Atp5mf (ATP synthase F(0) complex subunit f, mitochondrial) in Cavia porcellus

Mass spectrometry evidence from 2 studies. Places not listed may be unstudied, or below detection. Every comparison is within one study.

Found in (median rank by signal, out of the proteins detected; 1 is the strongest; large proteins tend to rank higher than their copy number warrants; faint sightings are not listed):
- cochlea  no. 560 of 1300 (1 study)
- sclera  no. 3000 of 6100 (1 study)
- retina  no. 4000 of 6600 (1 study)
- choroid  no. 4400 of 6700 (1 study)